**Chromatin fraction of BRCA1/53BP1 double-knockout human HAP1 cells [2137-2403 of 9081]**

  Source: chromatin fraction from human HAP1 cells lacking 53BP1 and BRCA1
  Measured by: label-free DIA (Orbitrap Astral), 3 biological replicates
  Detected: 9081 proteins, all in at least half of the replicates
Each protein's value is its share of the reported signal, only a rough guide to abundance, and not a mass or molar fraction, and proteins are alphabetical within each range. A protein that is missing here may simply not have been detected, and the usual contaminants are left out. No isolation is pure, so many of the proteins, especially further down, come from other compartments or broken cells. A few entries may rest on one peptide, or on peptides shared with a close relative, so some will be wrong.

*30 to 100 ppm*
  ABCC1 Multidrug resistance-associated protein 1: known location: cell membrane and basolateral cell membrane
  ABCF2 ATP-binding cassette sub-family F member 2
  ABHD14B Putative protein-lysine deacylase ABHD14B: known location: cytoplasm and nucleus
  ACO1 Cytoplasmic aconitate hydratase: known location: cytoplasm and cytosol
  ACSS1 Acetyl-coenzyme A synthetase 2-like, mitochondrial: known location: mitochondrion
  ACTR10 Actin-related protein 10: known location: cytoplasm and cytoskeleton
  ADD3 Gamma-adducin: known location: cytoplasm and cytoskeleton
  AFG2A/PSMC5 ATPase family gene 2 protein homolog A: known location: cytoplasm and mitochondrion
  AIP AH receptor-interacting protein: known location: cytoplasm
  AKAP12 A-kinase anchor protein 12: known location: cytoplasm and cell cortex
  AKAP17A A-kinase anchor protein 17A: known location: nucleus
  AKAP8L A-kinase anchor protein 8-like: known location: nucleus and pml body
  AKR7A2 Aflatoxin B1 aldehyde reductase member 2: known location: mitochondrion and Golgi
  ALDH4A1 Delta-1-pyrroline-5-carboxylate dehydrogenase, mitochondrial: known location: mitochondrion
  AMFR E3 ubiquitin-protein ligase AMFR: known location: endoplasmic reticulum
  ANAPC1 Anaphase-promoting complex subunit 1
  ANKZF1 tRNA endonuclease ANKZF1: known location: cytoplasm
  APOOL MICOS complex subunit MIC27: known location: mitochondrion
  ASF1A/ASF1B Histone chaperone ASF1A: known location: nucleus and chromosome
  ASF1B Histone chaperone ASF1B: known location: nucleus and cytoplasm
  ATP6V0A1 V-type proton ATPase 116 kDa subunit a 1: known location: cytoplasmic vesicle and clathrin-coated vesicle membrane
  B2M Beta-2-microglobulin: known location: secreted and cell surface
  BAG1 BAG family molecular chaperone regulator 1: known location: nucleus and cytoplasm
  BCAT1 Branched-chain-amino-acid aminotransferase, cytosolic: known location: cytoplasm
  BCL2L13 Bcl-2-like protein 13: known location: mitochondrion and nucleus
  BOP1 Ribosome biogenesis protein BOP1: known location: nucleus and nucleolus
  CAPNS1/CAPNS2 Calpain small subunit 1: known location: cytoplasm and cell membrane
  CARS1 Cysteine--tRNA ligase, cytoplasmic: known location: cytoplasm
  CCNT1 Cyclin-T1: known location: nucleus
  CDC123 Translation initiation factor eIF2 assembly protein: known location: cytoplasm
  CDK4 Cyclin-dependent kinase 4: known location: cytoplasm and nucleus
  CELF2 CUGBP Elav-like family member 2: known location: nucleus and cytoplasm
  CEP43 Centrosomal protein 43: known location: cytoplasm and cytoskeleton
  CETN2 Centrin-2: known location: cytoplasm and cytoskeleton
  CHMP5 Charged multivesicular body protein 5: known location: cytoplasm and cytosol
  CHP1 Calcineurin B homologous protein 1: known location: nucleus and cytoplasm
  CIAPIN1 Anamorsin: known location: cytoplasm and nucleus
  CLTB Clathrin light chain B: known location: cytoplasmic vesicle membrane and membrane
  COG4 Conserved oligomeric Golgi complex subunit 4: known location: cytoplasm and cytosol
  COPS8 COP9 signalosome complex subunit 8: known location: cytoplasm and nucleus
  COQ7 NADPH-dependent 3-demethoxyubiquinone 3-hydroxylase, mitochondrial: known location: mitochondrion and nucleus
  COX5B Cytochrome c oxidase subunit 5B, mitochondrial: known location: mitochondrion
  CRK Adapter molecule crk: known location: cytoplasm and cell membrane
  CRKL Crk-like protein
  CSRP1 Cysteine and glycine-rich protein 1: known location: nucleus
  CSTB Cystatin-B: known location: cytoplasm and nucleus
  CTCF/CTCFL Transcriptional repressor CTCF: known location: nucleus and nucleoplasm
  CTPS1 CTP synthase 1: known location: cytoplasm and cytosol
  CTSB Cathepsin B: known location: lysosome and melanosome
  DCTPP1 dCTP pyrophosphatase 1: known location: mitochondrion and nucleus
  DDX49 Probable ATP-dependent RNA helicase DDX49: known location: nucleus and nucleolus
  DDX56 Probable ATP-dependent RNA helicase DDX56: known location: nucleus and nucleolus
  DHODH Dihydroorotate dehydrogenase (quinone), mitochondrial: known location: mitochondrion
  DHX38 Pre-mRNA-splicing factor ATP-dependent RNA helicase PRP16: known location: nucleus
  DHX57/DHX36 Putative ATP-dependent RNA helicase DHX57
  DLG3 Disks large homolog 3
  DNAH17/DNAH9 Dynein axonemal heavy chain 17: known location: cytoplasm and cytoskeleton
  DNASE2 Deoxyribonuclease-2-alpha: known location: lysosome
  DOCK7 Dedicator of cytokinesis protein 7: known location: cell projection and axon
  DST Dystonin: known location: cytoplasm and cytoskeleton
  DYNC1I2 Cytoplasmic dynein 1 intermediate chain 2: known location: cytoplasm and cytoskeleton
  EHMT1 Histone-lysine N-methyltransferase EHMT1: known location: nucleus and chromosome
  EHMT2 Histone-lysine N-methyltransferase EHMT2: known location: nucleus and chromosome
  ELOC Elongin-C: known location: nucleus
  EMC4 ER membrane protein complex subunit 4: known location: endoplasmic reticulum
  ENO2 Gamma-enolase: known location: cytoplasm and cell membrane
  ERGIC1 Endoplasmic reticulum-Golgi intermediate compartment protein 1: known location: endoplasmic reticulum and Golgi
  ERGIC2 Endoplasmic reticulum-Golgi intermediate compartment protein 2: known location: endoplasmic reticulum and Golgi
  ETFDH Electron transfer flavoprotein-ubiquinone oxidoreductase, mitochondrial: known location: mitochondrion
  EXOC5 Exocyst complex component 5: known location: cytoplasm and midbody
  FASTKD2 FAST kinase domain-containing protein 2, mitochondrial: known location: mitochondrion
  GABARAPL2 Gamma-aminobutyric acid receptor-associated protein-like 2: known location: cytoplasmic vesicle and autophagosome
  GAPVD1 GTPase-activating protein and VPS9 domain-containing protein 1: known location: membrane and endosome
  GATM Glycine amidinotransferase, mitochondrial: known location: mitochondrion and cytoplasm
  GBA1 Lysosomal acid glucosylceramidase: known location: lysosome
  GDAP1 Ganglioside-induced differentiation-associated protein 1: known location: mitochondrion and cytoplasm
  GHITM Growth hormone-inducible transmembrane protein: known location: mitochondrion
  GK Glycerol kinase: known location: mitochondrion and nucleus
  GLE1 mRNA export factor GLE1: known location: nucleus and cytoplasm
  GLS Glutaminase kidney isoform, mitochondrial: known location: mitochondrion and cytoplasm
  GNS N-acetylglucosamine-6-sulfatase: known location: lysosome
  GOLGA2 Golgin subfamily A member 2: known location: Golgi and endoplasmic reticulum
  GPX7 Glutathione peroxidase 7: known location: secreted
  HAX1 HCLS1-associated protein X-1: known location: mitochondrion and endoplasmic reticulum
  HEXB Beta-hexosaminidase subunit beta: known location: lysosome and cytoplasmic vesicle
  HMGA2 High mobility group protein HMGI-C: known location: nucleus
  HSPA14 Heat shock 70 kDa protein 14: known location: cytoplasm and cytosol
  HSPBP1 Hsp70-binding protein 1
  HTRA2 Serine protease HTRA2, mitochondrial: known location: mitochondrion and endoplasmic reticulum
  HUWE1 E3 ubiquitin-protein ligase HUWE1: known location: cytoplasm and nucleus
  IDE Insulin-degrading enzyme: known location: cytoplasm and cytosol
  INTS2 Integrator complex subunit 2: known location: nucleus and cytoplasm
  INTS5 Integrator complex subunit 5: known location: nucleus and cytoplasm
  INTS7 Integrator complex subunit 7: known location: nucleus and chromosome
  IST1 IST1 homolog: known location: cytoplasmic vesicle and cytoplasm
  ITCH E3 ubiquitin-protein ligase Itchy homolog: known location: cell membrane and cytoplasm
  ITGA2 Integrin alpha-2: known location: membrane
  ITGA6 Integrin alpha-6: known location: cell membrane
  ITGAV Integrin alpha-V: known location: cell membrane and cell junction
  ITPA Inosine triphosphate pyrophosphatase: known location: cytoplasm
  JAM3 Junctional adhesion molecule C: known location: cell membrane and cell junction
  KDM2B Lysine-specific demethylase 2B: known location: nucleus and nucleolus
  KDSR 3-ketodihydrosphingosine reductase: known location: endoplasmic reticulum
  KIF20A Kinesin-like protein KIF20A: known location: Golgi and cytoplasm
  KIF23 Kinesin-like protein KIF23: known location: nucleus and cytoplasm
  KLC1 Kinesin light chain 1: known location: cell projection and growth cone
  KPNA4 Importin subunit alpha-3: known location: cytoplasm and nucleus
  LAMB1 Laminin subunit beta-1: known location: secreted and extracellular space
  LAMTOR4 Ragulator complex protein LAMTOR4: known location: lysosome
  LAS1L Ribosomal biogenesis protein LAS1L: known location: nucleus and nucleolus
  LASP1 LIM and SH3 domain protein 1: known location: cytoplasm and cell cortex
  LIN28B Protein lin-28 homolog B: known location: nucleus and nucleolus
  LPCAT3 Lysophospholipid acyltransferase 5: known location: endoplasmic reticulum
  LRRC8C/LRRC8E Volume-regulated anion channel subunit LRRC8C: known location: cell membrane and endoplasmic reticulum
  LRRC8D Volume-regulated anion channel subunit LRRC8D: known location: cell membrane and endoplasmic reticulum
  MAGI1 Membrane-associated guanylate kinase, WW and PDZ domain-containing protein 1: known location: cell junction and tight junction
  MAPK1 Mitogen-activated protein kinase 1: known location: cytoplasm and cytoskeleton
  MAT2B Methionine adenosyltransferase 2 subunit beta
  MBLAC2 Acyl-coenzyme A thioesterase MBLAC2: known location: endoplasmic reticulum and cell membrane
  MBNL1 Muscleblind-like protein 1: known location: nucleus and cytoplasm
  MCM3AP Germinal-center associated nuclear protein: known location: nucleus and nuclear pore complex
  MCTS1 Malignant T-cell-amplified sequence 1: known location: cytoplasm
  MED14 Mediator of RNA polymerase II transcription subunit 14: known location: nucleus
  MKRN2 E3 ubiquitin-protein ligase makorin-2: known location: cytoplasm and nucleus
  MME Neprilysin: known location: cell membrane
  MPHOSPH10 U3 small nucleolar ribonucleoprotein protein MPP10: known location: nucleus and nucleolus
  MPP2 MAGUK p55 subfamily member 2: known location: cytoplasm and cytoskeleton
  MRI1 Methylthioribose-1-phosphate isomerase: known location: nucleus and cytoplasm
  MRPL21 Large ribosomal subunit protein bL21m: known location: mitochondrion
  MRPL54 Large ribosomal subunit protein mL54: known location: mitochondrion
  MRPS12 Small ribosomal subunit protein uS12m: known location: mitochondrion
  MRPS6 Small ribosomal subunit protein bS6m: known location: mitochondrion
  MTCH1 Mitochondrial carrier homolog 1: known location: mitochondrion
  MTHFS 5-formyltetrahydrofolate cyclo-ligase: known location: cytoplasm
  MVD Diphosphomevalonate decarboxylase: known location: cytoplasm
  MYG1 MYG1 exonuclease: known location: nucleus and nucleoplasm
  MYOF Myoferlin: known location: cell membrane and nucleus
  NAAA N-acylethanolamine-hydrolyzing acid amidase: known location: lysosome and membrane
  NANS N-acetylneuraminate-9-phosphate synthase
  NARS2 Asparaginyl-tRNA synthetase: known location: mitochondrion
  NAXE NAD(P)H-hydrate epimerase: known location: mitochondrion and secreted
  NCAPH Condensin complex subunit 2: known location: nucleus and cytoplasm
  NDUFA4 Cytochrome c oxidase subunit NDUFA4: known location: mitochondrion
  NDUFAF2 NADH dehydrogenase [ubiquinone] 1 alpha subcomplex assembly factor 2: known location: mitochondrion
  NDUFB5 NADH dehydrogenase [ubiquinone] 1 beta subcomplex subunit 5, mitochondrial: known location: mitochondrion
  NDUFS4 NADH dehydrogenase [ubiquinone] iron-sulfur protein 4, mitochondrial: known location: mitochondrion
  NFS1 Cysteine desulfurase: known location: mitochondrion and cytoplasm
  NIPSNAP2 Protein NipSnap homolog 2: known location: mitochondrion
  NIPSNAP3A Protein NipSnap homolog 3A: known location: cytoplasm and cytosol
  NOL8 Nucleolar protein 8: known location: nucleus and nucleolus
  NOL9 Polynucleotide 5'-hydroxyl-kinase NOL9: known location: nucleus and nucleolus
  NOMO2/NOMO3 BOS complex subunit NOMO2: known location: endoplasmic reticulum
  NOP14 Nucleolar protein 14: known location: nucleus and nucleolus
  NOP9 Nucleolar protein 9
  NPLOC4 Nuclear protein localization protein 4 homolog: known location: cytoplasm and cytosol
  NSMCE2 E3 SUMO-protein ligase NSE2: known location: nucleus and chromosome
  NSMCE3 Non-structural maintenance of chromosomes element 3 homolog: known location: cytoplasm and nucleus
  NSMCE4A Non-structural maintenance of chromosomes element 4 homolog A: known location: nucleus and chromosome
  NT5C3A Cytosolic 5'-nucleotidase 3A: known location: cytoplasm and endoplasmic reticulum
  NUDT5 ADP-sugar pyrophosphatase: known location: nucleus
  OSBPL11/OSBPL10 Oxysterol-binding protein-related protein 11: known location: late endosome membrane and Golgi
  OSTC Oligosaccharyltransferase complex subunit OSTC: known location: endoplasmic reticulum and membrane
  PAFAH1B3 Platelet-activating factor acetylhydrolase IB subunit alpha1: known location: cytoplasm
  PCNP PEST proteolytic signal-containing nuclear protein: known location: nucleus
  PFDN4 Prefoldin subunit 4: known location: nucleus and cytoplasm
  PGM2 Phosphopentomutase: known location: cytoplasm and cytosol
  PIGU GPI-anchor transamidase component PIGU: known location: endoplasmic reticulum
  PLEC/EPPK1 Plectin: known location: cytoplasm and cytoskeleton
  PLEKHA5 Pleckstrin homology domain-containing family A member 5: known location: cytoplasm
  PMF1 Polyamine-modulated factor 1: known location: nucleus and chromosome
  POLA1 DNA polymerase alpha catalytic subunit: known location: nucleus and cytoplasm
  PPAT Amidophosphoribosyltransferase
  PPIL4 Peptidyl-prolyl cis-trans isomerase-like 4: known location: nucleus
  PPP1R10 Serine/threonine-protein phosphatase 1 regulatory subunit 10: known location: nucleus and chromosome
  PPP1R12A Protein phosphatase 1 regulatory subunit 12A: known location: cytoplasm and cytoskeleton
  PPP1R8 Nuclear inhibitor of protein phosphatase 1: known location: nucleus and cytoplasm
  PPP2R1B Serine/threonine-protein phosphatase 2A 65 kDa regulatory subunit A beta isoform
  PRPF38A Pre-mRNA-splicing factor 38A: known location: nucleus
  PSME2 Proteasome activator complex subunit 2
  PTDSS2 Phosphatidylserine synthase 2: known location: endoplasmic reticulum
  PTP4A1/PTP4A2 Protein tyrosine phosphatase type IVA 1: known location: cell membrane and early endosome
  PTPRE/PTPRA Receptor-type tyrosine-protein phosphatase epsilon: known location: cell membrane and cytoplasm
  PUM1 Pumilio homolog 1: known location: cytoplasm and p-body
  PXMP2 Peroxisomal membrane protein 2: known location: peroxisome
  RAB11FIP1 Rab11 family-interacting protein 1: known location: recycling endosome and cytoplasmic vesicle
  RAB31 Ras-related protein Rab-31: known location: Golgi and early endosome
  RAB3A Ras-related protein Rab-3A: known location: cytoplasm and cytosol
  RAB5B Ras-related protein Rab-5B: known location: cell membrane and early endosome membrane
  RAD23A UV excision repair protein RAD23 homolog A: known location: nucleus
  RAP2B/RAP2C/RAP2A Ras-related protein Rap-2b: known location: recycling endosome membrane
  RB1 Retinoblastoma-associated protein: known location: nucleus and cytoplasm
  RBBP5 Retinoblastoma-binding protein 5: known location: nucleus
  RBM12B RNA-binding protein 12B
  RBM28 RNA-binding protein 28: known location: nucleus and nucleolus
  RDX Radixin: known location: cell membrane and cytoplasm
  RECQL ATP-dependent DNA helicase Q1: known location: nucleus
  RFC3 Replication factor C subunit 3: known location: nucleus
  RHEB GTP-binding protein Rheb: known location: endomembrane system and lysosome
  RNASEH2A Ribonuclease H2 subunit A: known location: nucleus
  RPL32 Large ribosomal subunit protein eL32: known location: cytoplasm
  RPS27/RPS27L Small ribosomal subunit protein eS27: known location: cytoplasm and nucleus
  RPS6KA1 Ribosomal protein S6 kinase alpha-1: known location: nucleus and cytoplasm
  RRAGC/RRAGD Ras-related GTP-binding protein C: known location: cytoplasm and nucleus
  RRS1 Ribosome biogenesis regulatory protein homolog: known location: nucleus and nucleolus
  SBDS Ribosome maturation protein SBDS: known location: cytoplasm and nucleus
  SCAMP4 Secretory carrier-associated membrane protein 4: known location: membrane
  SCO2 Protein SCO2 homolog, mitochondrial: known location: mitochondrion
  SEC13 Protein SEC13 homolog: known location: cytoplasmic vesicle and copii-coated vesicle membrane
  SEC24B/SEC24A Protein transport protein Sec24B: known location: cytoplasmic vesicle and copii-coated vesicle membrane
  SEC31A Protein transport protein Sec31A: known location: cytoplasm and cytoplasmic vesicle
  SEC61G Protein transport protein Sec61 subunit gamma: known location: endoplasmic reticulum
  SIGMAR1 Sigma non-opioid intracellular receptor 1: known location: nucleus and cytoplasmic vesicle
  SLC25A22/SLC25A18 Mitochondrial glutamate carrier 1: known location: mitochondrion
  SLC25A24 Mitochondrial adenyl nucleotide antiporter SLC25A24: known location: mitochondrion
  SLC27A4 Long-chain fatty acid transport protein 4: known location: endoplasmic reticulum
  SLC30A7 Zinc transporter 7: known location: Golgi and cytoplasmic vesicle
  SLC37A4 Glucose-6-phosphate exchanger SLC37A4: known location: endoplasmic reticulum
  SLC5A6 Sodium-dependent multivitamin transporter: known location: cell membrane and apical cell membrane
  SP3 Transcription factor Sp3: known location: nucleus and pml body
  SPAG7 Sperm-associated antigen 7: known location: nucleus
  SPC25 Kinetochore protein Spc25: known location: nucleus and chromosome
  SPECC1 Cytospin-B: known location: nucleus and membrane
  SPIN2B/SPIN2A Spindlin-2B: known location: nucleus
  SQSTM1 Sequestosome-1: known location: cytoplasmic vesicle and autophagosome
  SRCAP Helicase SRCAP: known location: nucleus
  SRP54 Signal recognition particle subunit SRP54: known location: nucleus and cytoplasm
  STAG1 Cohesin subunit SA-1: known location: nucleus and chromosome
  STK25/STK24/STK26 Serine/threonine-protein kinase 25: known location: cytoplasm and Golgi
  STK26 Serine/threonine-protein kinase 26: known location: cytoplasm and Golgi
  STX18 Syntaxin-18: known location: endoplasmic reticulum and Golgi
  STX5 Syntaxin-5: known location: endoplasmic reticulum and Golgi
  SYTL4 Synaptotagmin-like protein 4: known location: membrane and cell membrane
  TASOR2 Protein TASOR 2
  TBCB Tubulin-folding cofactor B: known location: cytoplasm and cytoskeleton
  TBL3 Transducin beta-like protein 3: known location: nucleus and nucleolus
  TBRG4 FAST kinase domain-containing protein 4: known location: mitochondrion
  TERF2IP Telomeric repeat-binding factor 2-interacting protein 1: known location: nucleus and cytoplasm
  TEX264 Testis-expressed protein 264: known location: endoplasmic reticulum and cytoplasmic vesicle
  TFB1M Dimethyladenosine transferase 1, mitochondrial: known location: mitochondrion
  TFIP11 Tuftelin-interacting protein 11: known location: cytoplasm and nucleus
  THOC1 THO complex subunit 1: known location: nucleus and nucleoplasm
  THYN1 Thymocyte nuclear protein 1: known location: nucleus
  TM7SF2 Delta(14)-sterol reductase TM7SF2: known location: microsome membrane and endoplasmic reticulum
  TMEM38B Trimeric intracellular cation channel type B: known location: endoplasmic reticulum
  TMEM41A Transmembrane protein 41A: known location: membrane
  TMEM67 Meckelin: known location: cell membrane and endoplasmic reticulum
  TNPO3 Transportin-3: known location: nucleus and cytoplasm
  TRMT1L tRNA (guanine(27)-N(2))-dimethyltransferase: known location: nucleus and nucleolus
  TTC1 Tetratricopeptide repeat protein 1
  TXNDC15 Thioredoxin domain-containing protein 15: known location: cell projection and cilium membrane
  UBAP2 Ubiquitin-associated protein 2: known location: nucleus and chromosome
  UBXN1 UBX domain-containing protein 1: known location: cytoplasm
  UCHL5 Ubiquitin carboxyl-terminal hydrolase isozyme L5: known location: cytoplasm and nucleus
  UPF3B Regulator of nonsense transcripts 3B: known location: nucleus and cytoplasm
  USP10 Ubiquitin carboxyl-terminal hydrolase 10: known location: cytoplasm and nucleus
  UTP4 U3 small nucleolar RNA-associated protein 4 homolog: known location: nucleus and nucleolus
  VRK3 Serine/threonine-protein kinase VRK3: known location: nucleus and cytoplasm
  WDR33 pre-mRNA 3' end processing protein WDR33: known location: nucleus
  WDR75 WD repeat-containing protein 75: known location: nucleus and nucleolus
  XAB2 Pre-mRNA-splicing factor SYF1: known location: nucleus
  XPO5 Exportin-5: known location: nucleus and cytoplasm
  YME1L1 ATP-dependent zinc metalloprotease YME1L1: known location: mitochondrion
  YY1 Transcriptional repressor protein YY1: known location: nucleus
  ZMYM3 Zinc finger MYM-type protein 3: known location: nucleus
  ZNF106 Zinc finger protein 106: known location: nucleus and nucleolus
  ZNF444 Zinc finger protein 444: known location: nucleus
  ZNF585B/ZNF248/ZNF585A Zinc finger protein 585B: known location: nucleus